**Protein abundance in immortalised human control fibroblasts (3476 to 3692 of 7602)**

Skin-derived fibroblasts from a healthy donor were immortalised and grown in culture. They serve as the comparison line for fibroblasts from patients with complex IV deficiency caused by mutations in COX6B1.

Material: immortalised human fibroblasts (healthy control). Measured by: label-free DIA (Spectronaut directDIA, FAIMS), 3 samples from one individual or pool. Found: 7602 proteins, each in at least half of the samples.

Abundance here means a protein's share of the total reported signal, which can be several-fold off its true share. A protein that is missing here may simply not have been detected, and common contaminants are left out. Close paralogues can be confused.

POLR2K [P53803]: 21 ppm; UBE2C [O00762]: 21 ppm; BMP2K [Q9NSY1]: 21 ppm; CNOT10 [Q9H9A5]: 21 ppm; SEC24A [O95486]: 21 ppm; PPP6R3 [Q5H9R7]: 21 ppm; LSM14A [Q8ND56]: 21 ppm; DSE [Q9UL01]: 21 ppm; PRRC2A [P48634]: 21 ppm; LPCAT1 [Q8NF37]: 21 ppm; PUS7 [Q96PZ0]: 21 ppm; STK39 [Q9UEW8]: 21 ppm; TRIM14 [Q14142]: 21 ppm; NFATC4 [Q14934]: 21 ppm; FADS3 [Q9Y5Q0]: 21 ppm; EHMT2 [Q96KQ7]: 21 ppm; INTS12 [Q96CB8]: 21 ppm; SLFN5 [Q08AF3]: 21 ppm; ACAD8 [Q9UKU7]: 21 ppm; TASOR [Q9UK61]: 21 ppm; MRPS30 [Q9NP92]: 21 ppm; ELP3 [Q9H9T3]: 21 ppm; PEX14 [O75381]: 21 ppm; MED16 [Q9Y2X0]: 21 ppm.
RPS19BP1 [Q86WX3]: 21 ppm; RHOB [P62745]: 21 ppm; FUCA1 [P04066]: 21 ppm; MLF2 [Q15773]: 21 ppm; USP36 [Q9P275]: 21 ppm; PELO [Q9BRX2]: 21 ppm; ZNF292 [O60281]: 21 ppm; COX19 [Q49B96]: 21 ppm; CASP4 [P49662]: 21 ppm; RIPK1 [Q13546]: 21 ppm; OCRL [Q01968]: 21 ppm; SMURF1 [Q9HCE7]: 21 ppm; GTPBP1 [O00178]: 21 ppm; EXTL2 [Q9UBQ6]: 21 ppm; PEX13 [Q92968]: 20 ppm; IRGQ [Q8WZA9]: 20 ppm; FTO [Q9C0B1]: 20 ppm; PIK3C3 [Q8NEB9]: 20 ppm; MRPS25 [P82663]: 20 ppm; UBA5 [Q9GZZ9]: 20 ppm; ORC5 [O43913]: 20 ppm; CLCN6 [P51797]: 20 ppm; ZNF598 [Q86UK7]: 20 ppm; DNAAF5 [Q86Y56]: 20 ppm.
PDGFRA [P16234]: 20 ppm; UBE2T [Q9NPD8]: 20 ppm; ARID2 [Q68CP9]: 20 ppm; RPRD2 [Q5VT52]: 20 ppm; TPRG1L [Q5T0D9]: 20 ppm; SLC25A17 [O43808]: 20 ppm; SLX9 [Q9NSI2]: 20 ppm; BUD23 [O43709]: 20 ppm; AKT1 [P31749]: 20 ppm; SLC20A1 [Q8WUM9]: 20 ppm; TRMT112 [Q9UI30]: 20 ppm; DCAKD [Q8WVC6]: 20 ppm; LLGL1 [Q15334]: 20 ppm; SP3 [Q02447]: 20 ppm; TUBB3 [Q13509]: 20 ppm; BMI1 [P35226]: 20 ppm; PPFIA1 [Q13136]: 20 ppm; ZNF24 [P17028]: 20 ppm; MYO9B [Q13459]: 20 ppm; NEK9 [Q8TD19]: 20 ppm; CDCA2 [Q69YH5]: 20 ppm; AGTRAP [Q6RW13]: 20 ppm; GMEB2 [Q9UKD1]: 20 ppm; NID1 [P14543]: 20 ppm.
GINS3 [Q9BRX5]: 20 ppm; SLMAP [Q14BN4]: 20 ppm; CGAS [Q8N884]: 20 ppm; MAEA [Q7L5Y9]: 20 ppm; ARMC8 [Q8IUR7]: 20 ppm; DENR [O43583]: 20 ppm; C1D [Q13901]: 20 ppm; DCP1A [Q9NPI6]: 20 ppm; APOOL [Q6UXV4]: 20 ppm; BOLA2 [Q9H3K6]: 20 ppm; MMTAG2 [Q9BU76]: 20 ppm; RAB11FIP5 [Q9BXF6]: 20 ppm; MAP1S [Q66K74]: 20 ppm; ARHGEF7 [Q14155]: 20 ppm; UBL4A [P11441]: 20 ppm; MAX [P61244]: 20 ppm; PARP9 [Q8IXQ6]: 20 ppm; GATD1 [Q8NB37]: 20 ppm; IFI44 [Q8TCB0]: 20 ppm; CCNH [P51946]: 20 ppm; NEMF [O60524]: 20 ppm; ALDOC [P09972]: 20 ppm; ABHD17B [Q5VST6]: 20 ppm; OCC1 [Q8TAD7]: 20 ppm.
GAA [P10253]: 20 ppm; EHBP1 [Q8NDI1]: 20 ppm; PHLDB2 [Q86SQ0]: 20 ppm; OGFR [Q9NZT2]: 20 ppm; VAMP5 [O95183]: 20 ppm; PARP4 [Q9UKK3]: 20 ppm; FKBP15 [Q5T1M5]: 20 ppm; MRPS17 [Q9Y2R5]: 20 ppm; NAGLU [P54802]: 20 ppm; USP8 [P40818]: 20 ppm; TOX4 [O94842]: 20 ppm; SLC15A3 [Q8IY34]: 20 ppm; ARHGEF12 [Q9NZN5]: 20 ppm; MON2 [Q7Z3U7]: 20 ppm; TRMT6 [Q9UJA5]: 20 ppm; RPAP3 [Q9H6T3]: 20 ppm; RBMXL1 [Q96E39]: 20 ppm; BRD3 [Q15059]: 20 ppm; PDXK [O00764]: 20 ppm; ARAP3 [Q8WWN8]: 20 ppm; EP400 [Q96L91]: 20 ppm; WASHC3 [Q9Y3C0]: 20 ppm; FIBP [O43427]: 20 ppm; ARFIP1 [P53367]: 20 ppm.
FDX2 [Q6P4F2]: 20 ppm; TMEM70 [Q9BUB7]: 20 ppm; LOXL1 [Q08397]: 19 ppm; COASY [Q13057]: 19 ppm; ATPAF2 [Q8N5M1]: 19 ppm; RALBP1 [Q15311]: 19 ppm; C1orf174 [Q8IYL3]: 19 ppm; POLR2F [P61218]: 19 ppm; ERI1 [Q8IV48]: 19 ppm; CZIB [Q9NWV4]: 19 ppm; ENDOG [Q14249]: 19 ppm; VWA8 [A3KMH1]: 19 ppm; CKB [P12277]: 19 ppm; ARFGAP2 [Q8N6H7]: 19 ppm; ERCC6L [Q2NKX8]: 19 ppm; RBM15B [Q8NDT2]: 19 ppm; PM20D2 [Q8IYS1]: 19 ppm; RNF5 [Q99942]: 19 ppm; ANAPC5 [Q9UJX4]: 19 ppm; GOLGA1 [Q92805]: 19 ppm; KAT7 [O95251]: 19 ppm; PTPRM [P28827]: 19 ppm; SMC6 [Q96SB8]: 19 ppm; ATP5PF [P18859]: 19 ppm.
PHRF1 [Q9P1Y6]: 19 ppm; PCYT2 [Q99447]: 19 ppm; SH2D4A [Q9H788]: 19 ppm; GALK1 [P51570]: 19 ppm; COMMD8 [Q9NX08]: 19 ppm; AK6 [Q9Y3D8]: 19 ppm; INTS5 [Q6P9B9]: 19 ppm; FBXO22 [Q8NEZ5]: 19 ppm; CERS6 [Q6ZMG9]: 19 ppm; KLC2 [Q9H0B6]: 19 ppm; GINS4 [Q9BRT9]: 19 ppm; TSSC4 [Q9Y5U2]: 19 ppm; MORF4L2 [Q15014]: 19 ppm; ITGB3 [P05106]: 19 ppm; FUCA2 [Q9BTY2]: 19 ppm; ATRAID [Q6UW56]: 19 ppm, found in 2 of 3; ATPAF1 [Q5TC12]: 19 ppm; GM2A [P17900]: 19 ppm; ZC3H7B [Q9UGR2]: 19 ppm; CFDP1 [Q9UEE9]: 19 ppm; CCNB2 [O95067]: 19 ppm; RIPOR1 [Q6ZS17]: 19 ppm; CROCC [Q5TZA2]: 19 ppm; SCARB1 [Q8WTV0]: 19 ppm.
SMN1 [Q16637]: 19 ppm; MSH3 [P20585]: 19 ppm; ALAD [P13716]: 19 ppm; RUFY1 [Q96T51]: 19 ppm; SENP1 [Q9P0U3]: 19 ppm; RPE [Q96AT9]: 19 ppm; RABIF [P47224]: 19 ppm; EIF2B3 [Q9NR50]: 19 ppm; GYS1 [P13807]: 19 ppm; FRYL [O94915]: 19 ppm; UTP25 [Q68CQ4]: 19 ppm; B3GNT9 [Q6UX72]: 19 ppm; SRCAP [Q6ZRS2]: 19 ppm; KCTD10 [Q9H3F6]: 19 ppm; GIT2 [Q14161]: 19 ppm; LLPH [Q9BRT6]: 19 ppm; WASH3P/WASH2P [C4AMC7]: 19 ppm; TLN2 [Q9Y4G6]: 19 ppm; APIP [Q96GX9]: 19 ppm; TAX1BP3 [O14907]: 19 ppm; OGFOD1 [Q8N543]: 19 ppm; NME3 [Q13232]: 19 ppm; ZMYND8 [Q9ULU4]: 19 ppm; PPP2R5E [Q16537]: 19 ppm.
PRIM2 [P49643]: 19 ppm; MIA2 [Q96PC5]: 19 ppm; TMEM87A [Q8NBN3]: 19 ppm; PPP1R9A [Q9ULJ8]: 19 ppm; ASL [P04424]: 19 ppm; MRPL32 [Q9BYC8]: 19 ppm; NT5C2 [P49902]: 19 ppm; NOM1 [Q5C9Z4]: 19 ppm; BAG3 [O95817]: 19 ppm; EXOC6B [Q9Y2D4]: 19 ppm; TMEM181 [Q9P2C4]: 19 ppm; HMG20A [Q9NP66]: 19 ppm; C2orf49 [Q9BVC5]: 19 ppm; PNKP [Q96T60]: 19 ppm; MCCC1 [Q96RQ3]: 19 ppm; CIAO2B [Q9Y3D0]: 19 ppm; SS18 [Q15532]: 19 ppm; FABP5 [Q01469]: 19 ppm; SETD3 [Q86TU7]: 19 ppm; LRRFIP1 [Q32MZ4]: 19 ppm; FOSL1 [P15407]: 19 ppm; DHTKD1 [Q96HY7]: 19 ppm; CDC20 [Q12834]: 19 ppm; DDA1 [Q9BW61]: 19 ppm.
SLC20A2 [Q08357]: 19 ppm.